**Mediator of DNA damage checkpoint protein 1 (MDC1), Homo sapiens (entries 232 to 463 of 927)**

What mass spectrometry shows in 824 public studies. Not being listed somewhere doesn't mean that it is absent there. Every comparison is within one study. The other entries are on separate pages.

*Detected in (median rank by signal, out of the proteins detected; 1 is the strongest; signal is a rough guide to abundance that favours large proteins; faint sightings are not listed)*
MV4-11 cells | no. 2100 of 6300 (6 studies, 950 to 3500)
Ramos cells | no. 1700 of 4500 (3 studies, 1300 to 2000)
skin tumor | no. 2100 of 6500 (1 study)
CCRF-CEM cells | no. 1600 of 3600 (1 study)
RMG-1 cells | no. 1300 of 2500 (1 study)
SK-N-BE(2) cells | no. 2100 of 6600 (2 studies, 400 to 3800)
GSC456 glioblastoma stem cells | no. 2200 of 7000 (1 study)
RPE-1 cells | no. 1800 of 4600 (1 study)
hESC-derived organoids | no. 2200 of 7200 (1 study)
MOLT-16 cells | no. 1500 of 3400 (1 study)
glioblastoma cells | no. 1900 of 5000 (4 studies, 1200 to 4200)
trophectoderm-like cells | no. 2400 of 8600 (1 study)
brain organoids (Homo sapiens with Oropouche virus) | no. 1900 of 5200 (1 study)
lung | no. 2600 of 9800 (2 studies, 2400 to 2800)
Panc 10.05 cells | no. 2000 of 5500 (1 study)
PEO1 cells | no. 2100 of 6300 (1 study)
Ewing sarcoma cells | no. 2300 of 7300 (1 study)
OKF6/TERT1 cells | no. 1700 of 4100 (1 study)
fibroblasts | no. 2300 of 7300 (3 studies, 1100 to 2800)
WPMY-1 cells | no. 1500 of 3100 (1 study)
Merkel cell carcinoma xenograft tumor (Homo sapiens with Mus musculus) | no. 2800 of 11000 (1 study)
OMM2.5 cells | no. 1600 of 3400 (1 study)
naive pluripotent stem cells | no. 1800 of 4300 (1 study)
MDA-MB-231 cells | no. 2000 of 5700 (21 studies, middle half 1500 to 2400)
LOUCY cells | no. 1700 of 3600 (1 study)
iPSC-derived myoblasts | no. 2100 of 5700 (1 study)
RD cells | no. 2400 of 7700 (2 studies, 1300 to 3500)
HaCaT cells | no. 2500 of 8400 (3 studies, 1700 to 4000)
KM12 cells | no. 2300 of 6700 (1 study)
iPSC-derived retinal pigment epithelium | no. 2400 of 7600 (1 study)
mesenchymal stem cells | no. 2300 of 6900 (2 studies, 2200 to 2400)
NBL-S cells | no. 1800 of 3900 (1 study)
kidney organoids | no. 1700 of 3800 (2 studies, 1100 to 2400)
memory T cells | no. 2100 of 5500 (1 study)
melanoma | no. 2400 of 7400 (2 studies, 1300 to 3500)
epithelial cells | no. 1500 of 2900 (1 study)
HT-29 cells | no. 2400 of 7100 (6 studies, 520 to 3600)
MCF-7 cells | no. 2200 of 6100 (22 studies, middle half 1600 to 2400)
HFFF2 cells (Homo sapiens with Human betaherpesvirus 5) | no. 2300 of 6800 (1 study)
AMO-1 cells | no. 1800 of 3900 (2 studies, 1600 to 2000)
A431/CCKBR cells | no. 1700 of 3500 (1 study)
HCCLM3 cells | no. 2200 of 5800 (1 study)
Caco-2 cells | no. 2400 of 6800 (3 studies, 1400 to 3000)
THP-1 cells | no. 2200 of 5900 (12 studies, middle half 2000 to 2600)
BT-474 cells | no. 2200 of 5800 (4 studies, 1300 to 3000)
pancreatic stellate cells | no. 1900 of 4200 (1 study)
peripheral blood mononuclear cells | no. 2200 of 5900 (3 studies, 1600 to 2200)
A375 cells | no. 2300 of 6200 (7 studies, 520 to 3100)
giant cell tumor of bone cells | no. 2400 of 7000 (1 study)
HUVEC-CS cells | no. 2200 of 5900 (1 study)
MIA PaCa-2 cells | no. 2300 of 6500 (6 studies, 2200 to 3500)
VM-Cub-1 cells | no. 1400 of 2400 (1 study)
pancreatic neuroendocrine neoplasm | no. 2400 of 7000 (1 study)
TIG-3 cells | no. 2400 of 6700 (1 study)
SW1710 cells | no. 1500 of 2500 (1 study)
MOLT-4 cells | no. 2300 of 6100 (1 study)
colorectal cancer organoids | no. 2400 of 6300 (2 studies, 1100 to 3600)
143B cells | no. 2000 of 4500 (1 study)
CuFi-5 cells | no. 1800 of 3700 (1 study)
SK-N-BE(2)-C cells | no. 2000 of 4700 (1 study)
iPSC-derived podocytes | no. 1700 of 3400 (1 study)
AML blasts | no. 2300 of 5800 (2 studies, 2000 to 2600)
choroid plexus organoids | no. 2400 of 6300 (1 study)
SK-MEL-239 cells | no. 2000 of 4700 (1 study)
Panc-1 cells | no. 2400 of 6600 (5 studies, 1000 to 4000)
RPTEC/TERT1 cells | no. 1900 of 4000 (1 study)
cortical plate | no. 1500 of 2600 (1 study)
nasal mucosa | no. 1900 of 4000 (1 study)
ACH-3P cells | no. 1500 of 2600 (1 study)
H460 cells | no. 2500 of 6500 (1 study)
CD3+ T cells | no. 1700 of 3100 (1 study)
bone marrow mesenchymal stem cells | no. 2600 of 7100 (1 study)
THP-1 cells (Homo sapiens with Semliki Forest virus) | no. 2200 of 4900 (1 study)
trophoblast stem cells | no. 2300 of 5200 (2 studies, 900 to 3600)
NCI-H2030 cells | no. 2300 of 5600 (2 studies, 2200 to 2400)
OV231 cells | no. 2700 of 7200 (1 study)
AML cells | no. 2400 of 6000 (3 studies, 1800 to 4300)
skin mast cells | no. 1700 of 2900 (1 study)
lymphoma cell lines | no. 3000 of 9100 (1 study)
HSMM-C3 cells | no. 2000 of 4100 (1 study)
MM.1S cells | no. 2400 of 5600 (8 studies, middle half 1300 to 2900)
A549-ACE2 cells | no. 2300 of 5100 (3 studies, 1000 to 2800)
PC-3 cells | no. 2300 of 5200 (9 studies, middle half 1700 to 3200)
DKFZ-BT40 cells | no. 2400 of 5600 (1 study)
HSC-6 cells | no. 1800 of 3200 (1 study)
adipose tissue mast cells | no. 1800 of 3000 (1 study)
SK-MEL-2 cells | no. 2600 of 6600 (1 study)
induced neurons | no. 2800 of 7600 (3 studies, 1100 to 3500)
frontal lobe | no. 1800 of 3000 (1 study)
monocytes | no. 2000 of 3900 (1 study)
HaCaT cells (Homo sapiens with Human alphaherpesvirus 1) | no. 2500 of 5800 (1 study)
cortical organoids | no. 2500 of 6100 (1 study)
A-498 cells | no. 2800 of 7400 (1 study)
cerebral organoids | no. 2600 of 6500 (6 studies, 1900 to 3900)
ARPE-19 cells | no. 3000 of 8300 (1 study)
pericytes (Homo sapiens with Severe acute respiratory syndrome coronavirus 2) | no. 2700 of 6500 (1 study)
cancer-associated fibroblasts | no. 2700 of 6400 (1 study)
LS174T cells | no. 2600 of 6000 (1 study)
MFM223 and MDA-MB-231 cells | no. 2800 of 6900 (1 study)
NCI-H1975 cells | no. 3000 of 7900 (1 study)
WM239A cells | no. 2800 of 7200 (1 study)
KURAMOCHI cells | no. 2400 of 5100 (1 study)
HBEC3-KT cells | no. 2300 of 4600 (1 study)
retinal pigment epithelium | no. 2900 of 7100 (1 study)
iPSC-derived cardiomyocytes | no. 3100 of 8500 (2 studies, 2200 to 4100)
CD34+ bone marrow cells | no. 2200 of 4100 (1 study)
MEG-01 cells | no. 2900 of 7300 (2 studies, 2900 to 3000)
LPS141 cells | no. 2800 of 6600 (1 study)
breast tumor | no. 2400 of 4900 (3 studies, 1600 to 4000)
UPMM3 cells | no. 2000 of 3200 (1 study)
A549-ACE2 cells (Homo sapiens with Severe acute respiratory syndrome coronavirus 2) | no. 2500 of 5200 (3 studies, 1000 to 2900)
conventional CD4+ T cells | no. 1900 of 3000 (1 study)
HPAC cells | no. 2700 of 6100 (1 study)
kidney tubular epithelial cells | no. 3300 of 9200 (1 study)
pancreatic islets | no. 2500 of 5200 (2 studies, 1500 to 3500)
BLM cells | no. 3100 of 7700 (1 study)
regulatory T cells | no. 1900 of 3100 (1 study)
skin fibroblasts | no. 2200 of 4100 (3 studies, 1900 to 4800)
dermal microvascular endothelial cells | no. 2900 of 6700 (2 studies, 2800 to 2900)
CHME3 cells | no. 2200 of 3800 (1 study)
SK-N-SH cells (Homo sapiens with Severe acute respiratory syndrome coronavirus 2) | no. 2400 of 4600 (1 study)
IMR-32 cells | no. 2000 of 3200 (1 study)
pericytes (Homo sapiens with Human immunodeficiency virus 1 with Severe acute respiratory syndrome coronavirus 2) | no. 2900 of 6500 (1 study)
SU-DIPGXIII cells | no. 1800 of 2600 (1 study)
A549 cells | no. 3000 of 7100 (16 studies, middle half 2200 to 4100)
MKL-1 cells (Homo sapiens with Merkel cell polyomavirus) | no. 2200 of 3900 (1 study)
SKOV3-IP1 cells | no. 2900 of 6300 (1 study)
brainstem organoids | no. 2000 of 3000 (1 study)
pancreatic cancer cell lines | no. 2200 of 3500 (1 study)
BT40 cells | no. 2500 of 4600 (1 study)
peripheral blood leukocytes | no. 2300 of 4100 (1 study)
pluripotent stem cells | no. 2800 of 5600 (1 study)
H1975 cells | no. 2000 of 3000 (1 study)
HMy2.C1R cells | no. 3300 of 7700 (1 study)
DLD-1 cells | no. 2500 of 4600 (7 studies, 1700 to 3200)
mobilized peripheral blood CD34+ cells | no. 3400 of 8300 (1 study)
A549 cells (Homo sapiens with Influenza A virus) | no. 3200 of 7100 (4 studies, 1500 to 5700)
cervical squamous cell carcinoma cells | no. 3000 of 6300 (1 study)
iPSC-derived microglia | no. 3100 of 6500 (1 study)
chronic lymphocytic leukemia cells | no. 2400 of 4000 (2 studies, 2300 to 2500)
neural stem cells | no. 3500 of 8400 (2 studies, 2100 to 4900)
OV81.2 cells | no. 3300 of 7200 (1 study)
HepG2 cells | no. 3100 of 6400 (18 studies, middle half 2300 to 3700)
HEK293A cells | no. 2600 of 4400 (1 study)
midbrain organoids | no. 3100 of 6300 (1 study)
A2780 cells | no. 3100 of 6300 (2 studies, 2900 to 3300)
OVSAHO cells | no. 2700 of 5000 (1 study)
THP-1 macrophages (Homo sapiens with Vaccinia virus) | no. 3300 of 7200 (1 study)
SK-OV-3 cells | no. 2700 of 4800 (3 studies, 1600 to 3100)
aortic smooth muscle cells | no. 2900 of 5300 (1 study)
A549 cells (Homo sapiens with Simian adenovirus Y25 with Severe acute respiratory syndrome coronavirus 2) | no. 3100 of 6400 (1 study)
THP-1 macrophages | no. 3300 of 7100 (1 study)
vertebra bone marrow | no. 2900 of 5400 (1 study)
bladder cancer cell lines | no. 2800 of 4900 (1 study)
iPSC-derived macrophages | no. 3400 of 7200 (2 studies)
EA.hy926 cells | no. 3500 of 7900 (2 studies, 3200 to 3900)
Huh1 cells | no. 3100 of 5900 (2 studies, 1900 to 4200)
DU145 cells | no. 3100 of 6200 (2 studies, 3000 to 3300)
JeKo-1 cells | no. 3000 of 5500 (1 study)
iPSC-derived cardiomyocyte differentiation culture | no. 2600 of 4400 (1 study)
OECM-1 cells | no. 3300 of 6700 (1 study)
EGI-1 cells | no. 3100 of 5800 (1 study)
luminal progenitor cells | no. 3100 of 5800 (1 study)
leukemic stem/progenitor cells | no. 3600 of 7800 (1 study)
pericytes | no. 3300 of 6500 (1 study)
MCF10A cells | no. 3400 of 7200 (5 studies, 1600 to 4000)
CD4+CCR6+ T cells | no. 2900 of 5000 (1 study)
CaOV3 cells | no. 2900 of 5000 (1 study)
LGG275 astrocytoma cells | no. 3000 of 5300 (1 study)
HFF-1 cells (Homo sapiens with Human betaherpesvirus 5) | no. 2900 of 5100 (1 study)
osteoblasts | no. 3500 of 7100 (1 study)
A549-ACE2 cells (Homo sapiens with Severe acute respiratory syndrome-related coronavirus) | no. 2900 of 4800 (1 study)
H9 embryonic stem cells | no. 2800 of 4600 (1 study)
NT2-D1 cells | no. 2900 of 4800 (1 study)
JHOC-5 cells | no. 3500 of 6900 (2 studies, 2500 to 4400)
low-grade serous ovarian carcinoma cell lines | no. 3100 of 5500 (1 study)
double-positive cells | no. 3200 of 5800 (1 study)
SK-MEL-147 cells | no. 3800 of 8000 (1 study)
VL-17A cells | no. 3300 of 6100 (1 study)
A549-hACE2 cells (Homo sapiens with Severe acute respiratory syndrome coronavirus 2) | no. 3500 of 6700 (1 study)
lung tumor | no. 3600 of 6800 (2 studies, 3300 to 3800)
SW1463 cells | no. 4000 of 8600 (1 study)
A549 cells (Homo sapiens with Human adenovirus C serotype 5) | no. 3200 of 5600 (1 study)
hTERT RPE-1 cells | no. 3800 of 7800 (2 studies, 2600 to 5100)
SNU-387 cells | no. 3400 of 6300 (2 studies, 3300 to 3600)
A549 cells (Homo sapiens with Influenza B virus) | no. 3200 of 5300 (1 study)
pleura | no. 3300 of 5500 (1 study)
liver sinusoidal endothelial cells | no. 3600 of 6800 (1 study)
N/TERT keratinocytes | no. 3000 of 4700 (1 study)
HFFF-TERT fibroblasts (Homo sapiens with human cytomegalovirus) | no. 3400 of 5800 (1 study)
neurons | no. 3400 of 5800 (1 study)
stem cell-derived islets | no. 3100 of 4700 (1 study)
telencephalic organoids | no. 3400 of 5900 (1 study)
enteroids | no. 3600 of 6300 (1 study)
A549-hACE2 cells | no. 3700 of 6700 (1 study)
SCaBER cells | no. 3300 of 5400 (1 study)
metastatic pancreatic ductal adenocarcinoma tumor | no. 3800 of 7000 (1 study)
HFFF2 cells | no. 3700 of 6700 (1 study)
colorectal tumor | no. 4100 of 8000 (2 studies, 2800 to 5400)
colon organoids | no. 3900 of 7500 (1 study)
H4 cells | no. 3300 of 5100 (1 study)
umbilical vein endothelial cells | no. 3700 of 6500 (1 study)
interventricular septum | no. 3400 of 5400 (1 study)
ovarian tumor | no. 4200 of 8100 (2 studies, 2200 to 6200)
iPSC-derived astrocytes | no. 3600 of 6000 (2 studies, 2600 to 4700)
cholangiocytes | no. 4100 of 7500 (1 study)
PSN1 cells | no. 4500 of 8900 (1 study)
colon | no. 3600 of 5800 (2 studies, 3200 to 4100)
iPSC-derived endothelial cells | no. 3900 of 6700 (1 study)
CD8+ CAR-T cells | no. 3800 of 6400 (1 study)
MelJuSo cells | no. 3900 of 6700 (1 study)
tonsil | no. 3400 of 5000 (1 study)
vertebra | no. 3600 of 5700 (1 study)
placenta barrier model | no. 4100 of 7200 (1 study)
brain | no. 3800 of 6300 (1 study)
head and neck squamous cell carcinoma tumor | no. 4700 of 9200 (1 study)
pelvis | no. 3600 of 5400 (1 study)
cardiac organoids | no. 4000 of 6600 (1 study)
proximal tubular epithelial cells | no. 4000 of 6400 (1 study)
pelvis bone marrow | no. 3700 of 5500 (1 study)
HFF-1 cells | no. 4300 of 7200 (2 studies, 3300 to 5200)
A375R cells | no. 3800 of 5600 (1 study)
soleus muscle | no. 3800 of 5800 (1 study)
NCI-H292 cells | no. 4000 of 6000 (1 study)
exocrine pancreas | no. 4200 of 6700 (1 study)
pancreas | no. 4100 of 6200 (1 study)
BJ-5ta cells | no. 4200 of 6400 (1 study)
patient-derived tumoroids | no. 4300 of 6600 (1 study)
prostate cancer organoids | no. 4600 of 7100 (1 study)
HUVEC | no. 4700 of 7500 (4 studies, 3500 to 5700)
jejunal enteroids | no. 4700 of 6700 (1 study)
brain endothelial cells | no. 5300 of 8500 (1 study)